**Saccharomyces cerevisiae ARC19 – Actin-related protein 2/3 complex subunit 4 [P33204]**

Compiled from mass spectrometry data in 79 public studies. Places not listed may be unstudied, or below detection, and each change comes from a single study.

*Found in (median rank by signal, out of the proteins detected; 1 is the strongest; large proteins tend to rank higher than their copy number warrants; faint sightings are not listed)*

meiotic cells: no. 820 of 2600 (1 study)
cultured cells: no. 930 of 3000 (74 studies, middle half 740 to 1300)
colonies: no. 980 of 2500 (1 study)

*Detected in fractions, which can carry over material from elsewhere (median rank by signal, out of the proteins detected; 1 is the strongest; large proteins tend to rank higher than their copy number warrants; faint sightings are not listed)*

cultured cells, 78,000 g pellet: no. 450 of 2800 (1 study)
cultured cells, cytosol: no. 700 of 2600 (1 study)
cultured cells, 24,000 g pellet: no. 870 of 3400 (1 study)
cultured cells, insoluble fraction: no. 820 of 2800 (1 study)
cultured cells, mitochondria: no. 1100 of 4100 (1 study)

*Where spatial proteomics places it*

actin-associated: yeast cells

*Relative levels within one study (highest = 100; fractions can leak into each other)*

fractions of cultured cells: 78,000 g pellet 100, cytosol 74, 1,000 g pellet 62, 3,000 g pellet 54, down to 6,000 g pellet 37

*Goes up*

Saccharomyces cerevisiae chemostat cultures at dilution rate 0.2 per hour | nitrogen limitation (C/N 30) vs carbon limitation | 1.8x (n=2)
Saccharomyces cerevisiae chemostat cultures at dilution rate 0.2 per hour | nitrogen limitation (C/N 50) vs carbon limitation | 2.6x (n=2)
Saccharomyces cerevisiae chemostat cultures at dilution rate 0.2 per hour | nitrogen limitation (C/N 115) vs carbon limitation | 2.4x (n=2)
chromatin fraction of alpha-factor G1-arrested Saccharomyces cerevisiae cells | Zeocin vs untreated, in wild-type cells | 1.6x (n=3)
mitochondria isolated from Saccharomyces cerevisiae YPH499 cells | 37 °C vs 23 °C in wild type | 1.7x (n=4)

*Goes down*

sucrose gradient fractions of formaldehyde-crosslinked cytoplasmic extracts from Saccharomyces cerevisiae BY4741 cells | 10 mM 3-AT (15 min) vs untreated, monosome fraction | 2.7x (n=4)

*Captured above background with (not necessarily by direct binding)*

anti-GFP pull-downs from phosphate-starved Saccharomyces cerevisiae cells | GFP-Atg11 pull-down vs GFP alone | 4.7x (n=4)

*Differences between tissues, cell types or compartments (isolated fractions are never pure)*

Saccharomyces cerevisiae cells expressing Elo3 bait grown in SCD complete medium | Elo3-isolated ER membranes vs whole cell lysate | 3x lower (n=3)